Rattus norvegicus Phip, Pleckstrin homology domain interacting protein

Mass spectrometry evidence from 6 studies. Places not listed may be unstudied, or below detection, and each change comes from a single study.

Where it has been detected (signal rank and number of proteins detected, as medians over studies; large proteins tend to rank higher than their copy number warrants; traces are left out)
- heart primordium — rank 1600 of 7200 (1 study)
- primitive heart tube — rank 2100 of 7100 (1 study)
- astrocytes — rank 1600 of 3700 (1 study)
- neurointermediate lobe of pituitary — rank 2600 of 7800 (1 study)
- R28 cells — rank 2600 of 4200 (1 study)

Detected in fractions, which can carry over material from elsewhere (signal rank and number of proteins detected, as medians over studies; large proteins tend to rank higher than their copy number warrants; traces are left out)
- L6 myoblasts, membranes — rank 960 of 6200 (1 study)

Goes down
- membrane-enriched fraction of rat L6 myoblast cell line differentiated into myotubes; 3 days of differentiation vs undifferentiated myoblasts: 1.5x (n=3)
- membrane-enriched fraction of rat L6 myoblast cell line differentiated into myotubes; 7-day myotubes vs undifferentiated myoblasts: 1.5x (n=3)

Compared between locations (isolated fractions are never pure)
- Rattus norvegicus INS-1E cells; nucleus vs total lysate: 7.5x higher (n=3)